Bordetella pertussis uvrA2 (UvrABC system protein A)

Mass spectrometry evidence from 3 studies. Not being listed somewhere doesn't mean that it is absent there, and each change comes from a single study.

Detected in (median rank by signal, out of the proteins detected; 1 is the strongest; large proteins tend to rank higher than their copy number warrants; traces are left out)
- cultured cells  no. 690 of 1500 (3 studies, 630 to 1300)

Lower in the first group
- Bordetella pertussis Tohama I cultured in Steiner-Scholte medium; iron-depleted vs iron-replete medium, wild type: 1.8x (n=4)
- Bordetella pertussis Tohama I cultured in Steiner-Scholte medium; iron-depleted vs iron-replete medium, hfq mutant: 1.8x (n=4)